Title: Integral membrane protein DGCR2/IDD (DGCR2), Homo sapiens

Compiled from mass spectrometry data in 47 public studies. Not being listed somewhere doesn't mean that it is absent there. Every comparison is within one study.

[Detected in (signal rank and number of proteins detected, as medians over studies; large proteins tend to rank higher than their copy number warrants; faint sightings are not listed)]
  cerebrospinal fluid; #590 of 1000 (5 studies, 360 to 850)
  urine; #980 of 2000 (2 studies, 960 to 1000)
  germinal vesicle oocytes; #1800 of 6000 (1 study)
  MIA PaCa-2 cells; #3600 of 8600 (1 study)
  COR-L24 cells; #3700 of 8500 (1 study)
  SW1463 cells; #4600 of 8600 (1 study)
  differentiated neural progenitor cells; #3800 of 5900 (1 study)
  Ewing sarcoma cells; #4400 of 7300 (1 study)
  hESC-derived organoids; #4500 of 7200 (1 study)
  Huh7 cells; #5900 of 11000 (1 study)
  HEK293 cells; #5000 of 7700 (1 study)
  induced pluripotent stem cells; #5100 of 8000 (1 study)
  IMR-90 cells; #5200 of 7500 (1 study)
  TT cells; #5400 of 8100 (1 study)
  NCI-H660 cells; #6000 of 9500 (1 study)
  D283 Med cells; #6700 of 9600 (1 study)
  Merkel cell carcinoma xenograft tumor (Homo sapiens with Mus musculus); #7100 of 11000 (1 study)
  1321N1 cells; #7200 of 11000 (1 study)

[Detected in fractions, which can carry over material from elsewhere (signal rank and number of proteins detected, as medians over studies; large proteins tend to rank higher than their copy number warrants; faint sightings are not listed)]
  colorectal cancer organoids, culture medium; #1000 of 3700 (1 study)

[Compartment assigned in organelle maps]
  endoplasmic reticulum; HEK293 cells

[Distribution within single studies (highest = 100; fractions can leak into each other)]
  esophagus cancer cell lines 100, upper aerodigestive tract cancer cell lines 92, prostate cancer cell lines 90, endometrium cancer cell lines 85, down to thyroid cancer cells 32
  COR-L24 cells 100, TT cells 28, SU.86.86 cells 24

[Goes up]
  MG132 vs DMSO in complete medium — human HEK293T cells — 1.9× (n=4)
  MG132 vs DMSO in cysteine-free medium — human HEK293T cells — 1.6× (n=4)
  Torin2 (24 h) vs DMSO — human HMC3 microglial cells — 1.8× (n=3)
  RSL3 vs vehicle (DMSO) — human HT-1080 fibrosarcoma cells — 1.3× (n=3)
  10 mM FAC vs untreated — human Huh7 hepatoma cells — 2.4× (n=4)
  1 mM FAC with copper vs untreated — human Huh7 hepatoma cells — 1.7× (n=4)
  10 mM FAC with copper vs untreated — human Huh7 hepatoma cells — 2.2× (n=4)
  Ngn2-induced neurons (18 days) vs hiPSCs — human hiPSC-derived Ngn2-induced neurons vs human hiPSCs — 3.3× (n=2)
  day 14 of neuronal induction vs undifferentiated iPSCs — human iPSC-derived cells carrying doxycycline-inducible NGN2, cultured feeder-free — 1.6× (n=3)
  day 7 of differentiation vs day 0 iPSCs — human Ff-I01 iPSCs differentiated into hepatocyte-like cells in 2D culture — 1.5× (n=3)
  day 9 of differentiation vs day 0 iPSCs — human Ff-I01 iPSCs differentiated into hepatocyte-like cells in 2D culture — 1.9× (n=3)
  day 11 of differentiation vs day 0 iPSCs — human Ff-I01 iPSCs differentiated into hepatocyte-like cells in 2D culture — 2.3× (n=3)
  day 13 of differentiation vs day 0 iPSCs — human Ff-I01 iPSCs differentiated into hepatocyte-like cells in 2D culture — 2.9× (n=3); this study has 2 more such comparisons
  ATP6V1E1 knockdown vs non-targeting control — lysosomes isolated by Lyso-IP from human K562 CRISPRi cells (total lysosomal extract) — 4.6× (n=3)
  DOT1L inhibitor plus EZH2 inhibitor vs DMSO — human OCI-Ly18 diffuse large B cell lymphoma cells — 1.6× (n=4)
  EZH2 inhibitor vs DMSO — human OCI-Ly8 diffuse large B cell lymphoma cells — 1.8× (n=4)
  DOT1L inhibitor plus EZH2 inhibitor vs DMSO — human OCI-Ly8 diffuse large B cell lymphoma cells — 1.8× (n=4)
  differentiation for 10 days vs undifferentiated, wild type — human SH-SY5Y neuroblastoma cells — quantified only in WT differentiated 10 (n=3)

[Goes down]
  subarachnoid hemorrhage vs control — cerebrospinal fluid from human patients — 2.6× (n=4)
  CB093 (24 h) vs DMSO — human HCT-116 colon cancer cells — 1.8× (n=4)
  COX6B1 knockout vs wild type — human HEK293 cells — quantified only in Wild type (n=3)
  TSPAN2 overexpression vs CD63 overexpression — extracellular vesicles from human HEK-293T cells — quantified only in CD63 (n=3)
  hydrogen peroxide (2 h, lysed 24 h later) vs untreated — proliferative early-passage human IMR90 lung fibroblasts — 1.8× (n=3)
  induced hepatocytes vs iPSCs, both control — induced hepatocytes differentiated from human iPSCs in culture vs human induced pluripotent stem cells — quantified only in iPSC control (n=5)
  compound T (48 h) vs DMSO — human LNCaP cells — 1.8× (n=3)
  5 uM brequinar (7 days) vs DMSO — human PaTu-8902 pancreatic cancer cells — 1.7× (n=3)

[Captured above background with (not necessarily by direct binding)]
  FLAG-RSK3 pull-down vs empty FLAG vector pull-down — anti-FLAG pull-downs from human 293GP cells — quantified only in FLAG-RSK3 (n=3)
  miniTurbo-NEDD4-1 proximity labeling vs miniTurbo alone — streptavidin pull-downs of biotinylated proteins from human T-REx Flp-In HEK293 cells expressing Flag-miniTurbo — quantified only in NEDD4-1 bait (n=2)
  TurboID-TMEM120A vs TurboID-NES — streptavidin pull-downs from ER membrane fractions of human HEK293T cells treated with oleic acid — 26× (n=3)
  surface-biotinylated capture vs control capture, hypoxia — streptavidin pull-downs from patient-derived glioblastoma culture U3017MG — quantified only in Surface hypoxia (n=3)

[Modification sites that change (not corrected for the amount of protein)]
  S381 phosphorylation (P98153): 30 min anti-IgM stimulation vs unstimulated, both with DMSO solvent — human BL-2 Burkitt lymphoma cells — 2× higher (n=2)
  S381 phosphorylation (P98153): 10% serum (10 min) vs untreated — human BT-474 cells — 6.2× higher (n=4)
  S381 phosphorylation (P98153): 10% serum (10 min) vs untreated — human cardiac myocytes (HCM) in culture — 4× higher (n=4)
  S381 phosphorylation (P98153): 10% serum (10 min) vs untreated — human DLD-1 cells — 15× higher (n=4)
  S381 phosphorylation (P98153): 10% serum (10 min) vs untreated — human HaCaT cells — 21× higher (n=4)
  S381 phosphorylation (P98153): 10% serum (10 min) vs untreated — human HepG2 cells — 3× higher (n=4)
  S381 phosphorylation (P98153): EGF 5 nM (10 min) vs unstimulated in TAMR cells — human MCF7 breast cancer cells — 19× higher (n=3)
  S381 phosphorylation (P98153): 10% serum (10 min) vs untreated — human MIA PaCa-2 cells — 3.2× higher (n=4)
  S381 phosphorylation (P98153): 10% serum (10 min) vs untreated — human ML-1 cells — 3.9× higher (n=4)
  S381 phosphorylation (P98153): trametinib (1 µM, 2 h) vs DMSO — human WM239a melanoma cells stably expressing BRAF V600E — 6.2× lower (n=4)
  S542 phosphorylation (P98153): 10% serum (10 min) vs untreated — human ML-1 cells — 2× higher (n=4)